Title: AT-rich interactive domain-containing protein 2 (ARID2), Homo sapiens (entries 1 to 251 of 503)

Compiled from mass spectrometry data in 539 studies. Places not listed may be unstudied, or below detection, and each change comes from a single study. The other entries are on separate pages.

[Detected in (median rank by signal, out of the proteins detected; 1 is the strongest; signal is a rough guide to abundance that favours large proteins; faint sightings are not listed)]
- D283 Med cells  #420 of 9600 (1 study)
- embryoid bodies  #900 of 7200 (1 study)
- NCI-H929 cells  #1200 of 8500 (1 study)
- MCF7 and T47D cells  #1100 of 7400 (1 study)
- RC-K8 cells  #1200 of 7800 (1 study)
- fibroblasts (Homo sapiens with Human betaherpesvirus 5)  #1200 of 6900 (1 study)
- KBM-7 cells  #1200 of 7500 (1 study)
- NALM-6 cells  #1300 of 8100 (1 study)
- iPSC-derived neural cells  #1300 of 8300 (1 study)
- iPSC-derived neuronal cells  #1300 of 7600 (1 study)
- Mast97 cells  #1400 of 8700 (1 study)
- hESC-derived organoids  #1300 of 7200 (1 study)
- iPSC-derived midbrain progenitor cells  #1300 of 6700 (1 study)
- MAST109 cells  #1500 of 8700 (1 study)
- SEM cells  #1500 of 8100 (1 study)
- THP-1 macrophages (Homo sapiens with Vaccinia virus)  #1400 of 7200 (1 study)
- Huh7 cells (Homo sapiens with MERS coronavirus)  #1400 of 6900 (1 study)
- embryonic stem cells  #1500 of 7100 (6 studies, 1100 to 3100)
- KMS-34 cells  #1200 of 4700 (1 study)
- KCNR cells  #1700 of 8700 (1 study)
- Ishikawa cells  #1500 of 6800 (1 study)
- T-ALL cells  #1300 of 4800 (2 studies)
- JHOC-5 cells  #1600 of 6900 (2 studies, 1100 to 2100)
- RS4;11 cells  #1400 of 5800 (1 study)
- OCI-AML3 cells  #1500 of 6000 (1 study)
- SK-N-BE(2) cells (Homo sapiens with Human alphaherpesvirus 3)  #1400 of 5600 (1 study)
- HEL92.1.7 cells  #1500 of 5800 (1 study)
- NCI-H1568 cells  #1700 of 7200 (1 study)
- MM6 cells  #1500 of 5900 (1 study)
- iPSC-derived cardiac cells  #1700 of 6800 (1 study)
- OCI-Ly1 cells  #1900 of 7900 (1 study)
- ovarian clear cell carcinoma cells  #1700 of 6100 (1 study)
- TEX cells  #1800 of 6800 (1 study)
- SET-2 cells  #1700 of 5900 (1 study)
- IGROV1 cells  #1600 of 5200 (1 study)
- UT-7 cells  #1700 of 5900 (1 study)
- HCT-15 cells  #1600 of 5400 (1 study)
- JJN-3 cells  #2000 of 8400 (1 study)
- Mono-Mac-6 cells  #1700 of 6000 (1 study)
- LNCaP AI cells  #1800 of 6700 (1 study)
- PL-21 cells  #1700 of 5700 (1 study)
- NB4 cells  #1700 of 6000 (1 study)
- MM.1S cells  #1800 of 6400 (6 studies, 1300 to 3100)
- EOL-1 cells  #1700 of 5900 (1 study)
- K029A cells  #1800 of 6600 (1 study)
- MOLT-4 cells  #1700 of 5600 (2 studies, 1500 to 1900)
- THP-1 cells  #1800 of 6100 (10 studies, middle half 1600 to 2300)
- ME-1 cells  #1700 of 5800 (1 study)
- induced pluripotent stem cells  #2000 of 7300 (15 studies, middle half 1700 to 2500)
- OPM-2 cells  #2100 of 8100 (1 study)
- Huh7 cells (Homo sapiens with Severe acute respiratory syndrome coronavirus 2)  #2000 of 7600 (1 study)
- HL-60 cells  #1700 of 5700 (3 studies, 1400 to 2200)
- SIG-M5 cells  #1800 of 5800 (1 study)
- ML-2 cells  #1800 of 5800 (1 study)
- Jurkat cells  #1900 of 6500 (15 studies, middle half 1600 to 2500)
- KYSE-270 cells  #2200 of 8300 (1 study)
- Ramos cells  #2000 of 6700 (2 studies, 1300 to 2700)
- 293T cells  #2200 of 7600 (1 study)
- LS180 cells  #2600 of 11000 (1 study)
- 293T cells (Homo sapiens with Severe acute respiratory syndrome coronavirus 2)  #2200 of 7600 (1 study)
- Kasumi-1 cells  #1800 of 5000 (2 studies)
- CD34+ hematopoietic stem/progenitor cells  #2100 of 7000 (1 study)
- N/TERT-1 keratinocytes  #2100 of 6900 (1 study)
- OCI-AML5 cells  #2000 of 5900 (1 study)
- 22Rv1 cells  #1900 of 5600 (6 studies, 1400 to 2600)
- PLB-985 cells  #2000 of 5900 (1 study)
- SH-SY5Y cells  #2300 of 7500 (12 studies, middle half 1300 to 2800)
- TT cells  #2400 of 8100 (1 study)
- cerebral organoids  #2200 of 6800 (5 studies, 1200 to 3600)
- KARPAS-45 cells  #1500 of 3400 (1 study)
- UM-UC-3 cells  #1900 of 5200 (1 study)
- iPSC-derived myoblasts  #2000 of 5700 (1 study)
- COR-L24 cells  #2400 of 8500 (1 study)
- KM12L4a cells  #2000 of 5600 (1 study)
- MEL202 R625G-DEG cells  #2400 of 7900 (1 study)
- cultured breast cell line  #2200 of 6900 (1 study)
- THP-1 cells (Homo sapiens with Semliki Forest virus)  #1900 of 4900 (1 study)
- NB1 cells  #2500 of 8300 (2 studies, 1400 to 3500)
- A375R cells  #2000 of 5600 (1 study)
- TIG-3 cells  #2200 of 6700 (1 study)
- stem cell-derived cerebral organoids  #2000 of 5600 (1 study)
- lentoid bodies  #2600 of 8700 (1 study)
- BT-20 cells  #2500 of 8100 (1 study)
- neural progenitor cells  #2400 of 7300 (3 studies, 1800 to 2400)
- Merkel cell carcinoma xenograft tumor (Homo sapiens with Mus musculus)  #2900 of 11000 (1 study)
- SK-MEL-147 cells  #2500 of 8000 (1 study)
- KG-1 cells  #2200 of 6000 (1 study)
- NIH:OVCAR-3 cells  #2000 of 4900 (1 study)
- cancer cell lines  #2400 of 6900 (2 studies, 1100 to 3700)
- JeKo-1 cells  #2100 of 5500 (1 study)
- OVSAHO cells  #2000 of 5000 (1 study)
- HaCaT cells (Homo sapiens with Human alphaherpesvirus 1)  #2200 of 5800 (1 study)
- iPSC-derived cardioids  #1900 of 4600 (1 study)
- NLF cells  #1700 of 3600 (1 study)
- bone marrow plasma cells  #2200 of 5900 (1 study)
- SK-N-BE(2) cells  #2300 of 6600 (2 studies, 1200 to 3500)
- OCI-AML2 cells  #2300 of 6100 (1 study)
- neuroblastoma cells  #1800 of 3800 (1 study)
- KG-1a cells  #2300 of 6000 (1 study)
- foreskin fibroblasts  #2500 of 7200 (1 study)
- NBL-S cells  #1900 of 3900 (1 study)
- RKO cells  #2400 of 6500 (6 studies, 790 to 4000)
- A549-ACE2 cells  #2300 of 5700 (3 studies, 2200 to 3000)
- MOLM-13 cells  #2600 of 7600 (2 studies, 1900 to 3300)
- HPB-ALL cells  #1700 of 3200 (1 study)
- mesangial cells  #2500 of 6800 (1 study)
- HSB-2 cells  #1700 of 3300 (1 study)
- ES-2 cells  #2100 of 4800 (1 study)
- CCRF-CEM cells  #1800 of 3600 (1 study)
- A549-ACE2 cells (Homo sapiens with Severe acute respiratory syndrome coronavirus 2)  #2300 of 5700 (3 studies, 2100 to 2900)
- VCaP cells  #2400 of 6300 (2 studies, 1900 to 2900)
- skin-derived mast cells  #2000 of 4100 (1 study)
- ALL-SIL cells  #1800 of 3300 (1 study)
- medulloblastoma tumor  #2800 of 8300 (1 study)
- Ewing sarcoma xenograft tumors (Homo sapiens with Mus musculus)  #2300 of 5600 (1 study)
- Huh7 cells (Homo sapiens with SARS coronavirus)  #2500 of 6500 (1 study)
- Ewing sarcoma cells  #2700 of 7300 (1 study)
- peripheral blood AML blasts  #2300 of 5500 (1 study)
- HEK293 cells  #2600 of 7000 (30 studies, middle half 1900 to 3400)
- medulloblastoma  #2800 of 7700 (2 studies)
- ERα-CALUX cells  #2200 of 4700 (1 study)
- induced neurons  #2800 of 7600 (3 studies, 1800 to 4100)
- A549 cells (Homo sapiens with Human adenovirus C serotype 5)  #2400 of 5600 (1 study)
- soleus muscle  #2400 of 5800 (1 study)
- blastocyst  #2400 of 5800 (1 study)
- Caco-2 cells (Homo sapiens with Severe acute respiratory syndrome coronavirus 2)  #2500 of 6300 (2 studies, 2500 to 2600)
- Flp-In T-REx 293 cells  #2900 of 8300 (1 study)
- GAMG cells  #2800 of 7400 (1 study)
- fibroblasts (Homo sapiens with Murine respirovirus)  #2700 of 7300 (1 study)
- LP-1 cells  #2900 of 8100 (1 study)
- 1321N1 cells  #3300 of 11000 (1 study)
- Calu-3 cells  #2800 of 7400 (1 study)
- PEER cells  #1900 of 3400 (1 study)
- SK-MEL-2 cells  #2900 of 8000 (1 study)
- A549 cells (Homo sapiens with Simian adenovirus Y25 with Severe acute respiratory syndrome coronavirus 2)  #2600 of 6400 (1 study)
- MCF-7 cells  #2600 of 6400 (21 studies, middle half 2100 to 3000)
- double-positive cells  #2500 of 5800 (1 study)
- A2780 cells  #2800 of 7300 (3 studies, 1800 to 4700)
- HT-29 cells  #3000 of 8300 (4 studies, 1400 to 4800)
- CaOV3 cells  #2300 of 5000 (1 study)
- H9 embryonic stem cells  #2200 of 4600 (1 study)
- fibroblasts  #2800 of 7300 (3 studies, 2400 to 3500)
- CD4+ T cells  #2900 of 7700 (2 studies, 2300 to 3500)
- SD-1 cells  #2500 of 5700 (1 study)
- HT-1080 cells  #3100 of 8500 (2 studies, 2800 to 3300)
- SCC13 cells  #2200 of 4400 (1 study)
- BLM cells  #2900 of 7700 (1 study)
- A431 cells  #3000 of 8000 (2 studies, 2700 to 3200)
- pancreatic cancer cells  #2400 of 5100 (2 studies, 2100 to 2700)
- prostate tumor orthograft (Homo sapiens with Mus musculus)  #1800 of 3000 (1 study)
- renal proximal tubular epithelial cells (Homo sapiens with BK polyomavirus)  #2900 of 7500 (1 study)
- P12-ICHIKAWA cells  #1900 of 3300 (1 study)
- U937 cells  #2600 of 6100 (4 studies, 540 to 2800)
- renal proximal tubular epithelial cells  #2900 of 7500 (1 study)
- A673 cells  #2600 of 5900 (2 studies, 2300 to 2900)
- hematopoietic stem cells  #2000 of 3500 (1 study)
- PEO1 cells  #2700 of 6300 (1 study)
- Caco-2 cells  #2500 of 5200 (3 studies, 1100 to 3100)
- OV231 cells  #2900 of 7200 (1 study)
- neurons  #2600 of 5800 (1 study)
- HCCLM3 cells  #2600 of 5800 (1 study)
- iPS cells  #2900 of 7100 (2 studies, 2300 to 3600)
- Calu-3 cells (Homo sapiens with Severe acute respiratory syndrome coronavirus 2)  #3000 of 7400 (1 study)
- HCT116 cells  #2800 of 6700 (18 studies, middle half 2000 to 3200)
- U2OS cells  #2900 of 7000 (10 studies, middle half 1600 to 3900)
- T-REx-293 cells  #2900 of 7100 (2 studies, 2500 to 3300)
- LM3 cells  #2500 of 5300 (1 study)
- NCI-H1975 cells  #3100 of 7900 (1 study)
- neural stem cell spheroids  #1800 of 2600 (1 study)
- testis  #2700 of 5700 (1 study)
- ARPE-19 cells  #3200 of 8300 (1 study)
- fibroblasts (Homo sapiens with human cytomegalovirus)  #2900 of 6600 (1 study)
- LOUCY cells  #2100 of 3600 (1 study)
- KURAMOCHI cells  #2500 of 5100 (1 study)
- prostate cancer cells  #3500 of 9600 (1 study)
- trophectoderm-like cells  #3300 of 8600 (1 study)
- neural stem cells  #3300 of 8400 (2 studies, 3200 to 3400)
- U1 cells (Homo sapiens with Human immunodeficiency virus 1)  #2900 of 6400 (1 study)
- T2 cells  #2500 of 4700 (1 study)
- K562 cells  #3000 of 6900 (17 studies, middle half 1900 to 3400)
- LNCaP cells  #2800 of 6100 (6 studies, 1200 to 3500)
- A375 cells  #2900 of 6500 (8 studies, middle half 2200 to 3500)
- iPSC-derived podocytes  #2100 of 3400 (1 study)
- HaCaT cells  #3300 of 8400 (3 studies, 2300 to 4200)
- synovial fibroblasts  #2800 of 6000 (1 study)
- OVCAR-3 cells  #3400 of 8700 (2 studies, 3000 to 3800)
- HUVEC-CS cells  #2800 of 5900 (1 study)
- Panc 10.05 cells  #2700 of 5500 (1 study)
- glioblastoma cells  #3100 of 7200 (1 study)
- HEK293T cells  #3000 of 6700 (22 studies, middle half 1900 to 3800)
- SW1990 cells  #3100 of 7000 (1 study)
- brainstem organoids  #2000 of 3000 (1 study)
- CHME3 cells  #2300 of 3800 (1 study)
- cultured cancer cells  #3400 of 8300 (1 study)
- HAP1 cells  #3100 of 7100 (11 studies, middle half 2600 to 4000)
- HFFF2 cells (Homo sapiens with Human betaherpesvirus 5)  #3100 of 6800 (1 study)
- LPS141 cells  #3400 of 8200 (1 study)
- A549-ACE2 cells (Homo sapiens with Severe acute respiratory syndrome-related coronavirus)  #2900 of 5700 (1 study)
- SW620 cells  #3100 of 6700 (4 studies, 2300 to 3300)
- C-28/I2 cells  #2400 of 3800 (1 study)
- pluripotent stem cell-derived neurons  #2400 of 4100 (1 study)
- RH36 cells  #2500 of 4300 (1 study)
- WaGa cells (Homo sapiens with Merkel cell polyomavirus)  #2500 of 4200 (1 study)
- PANC-1 cells  #3400 of 7800 (3 studies, 2400 to 3700)
- LS174T cells  #3000 of 6000 (1 study)
- A549 cells (Homo sapiens with Influenza A virus)  #3200 of 7100 (4 studies, 2500 to 4400)
- tumor  #3100 of 6200 (1 study)
- A549-hACE2 cells (Homo sapiens with Severe acute respiratory syndrome coronavirus 2)  #3200 of 6700 (1 study)
- RD cells  #3400 of 7700 (2 studies, 3000 to 3900)
- urothelial cells  #3400 of 7500 (1 study)
- OE33 cells  #2900 of 5500 (1 study)
- A549-hACE2 cells  #3200 of 6700 (1 study)
- acute myeloid leukemia cells  #2600 of 4300 (1 study)
- SU.86.86 cells  #3500 of 7900 (1 study)
- SK-MEL-28 cells  #4100 of 11000 (1 study)
- peripheral blood leukemia cells  #3000 of 5600 (3 studies, 2200 to 3100)
- SK-OV-3 cells  #2700 of 4900 (1 study)
- H460 cells  #3200 of 6500 (1 study)
- AML blasts  #3000 of 5800 (2 studies, 2700 to 3300)
- skin tumor  #3200 of 6500 (1 study)
- MV4-11 cells  #3300 of 7000 (4 studies, 1700 to 3600)
- mammary xenograft tumor (Homo sapiens with Mus musculus)  #3600 of 8100 (1 study)
- giant cell tumor of bone cells  #3400 of 7000 (1 study)
- urothelial cells (Homo sapiens with BK polyomavirus)  #3500 of 7500 (1 study)
- KM12 cells  #3300 of 6700 (1 study)
- SUM159PT cells  #3100 of 6000 (4 studies, 2600 to 3700)
- Hs 578T cells  #3000 of 5500 (1 study)
- MDA-MB-468 cells  #3200 of 6200 (4 studies, 2600 to 3800)
- BE(2)-C cells  #3500 of 7400 (1 study)
- NCI-H2030 cells  #3300 of 6500 (2 studies, 3100 to 3400)
- CD4+ CAR-T cells  #2900 of 5100 (1 study)
- memory T cells  #3100 of 5500 (1 study)
- naive T cells  #3000 of 5400 (1 study)
- A549 cells  #3500 of 7100 (18 studies, middle half 2900 to 4000)
- A549 cells (Homo sapiens with Influenza B virus)  #3000 of 5300 (1 study)
- iPSC-derived neurons  #3500 of 6900 (5 studies, 480 to 5600)
- SKOV3-IP1 cells  #3300 of 6300 (1 study)
- iPSC-derived retinal pigment epithelium  #3600 of 7600 (1 study)
- MKL-1 cells (Homo sapiens with Merkel cell polyomavirus)  #2600 of 3900 (1 study)
- RPMI-8226 cells  #3300 of 6200 (2 studies, 3200 to 3400)
- T47D cells  #3200 of 5900 (3 studies, 2300 to 3600)
- skin fibroblasts  #2700 of 4100 (1 study)
- MFM223 and MDA-MB-231 cells  #3500 of 6900 (1 study)
- T cells  #3100 of 5300 (2 studies, 2700 to 3400)
- NT2-D1 cells  #2900 of 4800 (1 study)
- AC16 cells (Homo sapiens with Severe acute respiratory syndrome coronavirus 2)  #2800 of 4400 (1 study)
- PNT1A cells  #3100 of 5300 (1 study)
- SaOS-2 cells  #3100 of 5400 (2 studies, 2600 to 3600)
- Hep3B2.1-7 cells  #3500 of 6600 (1 study)
- glioma stem cells  #4000 of 8500 (2 studies, 3700 to 4200)
- mesenchymal stem cells  #3600 of 6900 (2 studies, 3500 to 3700)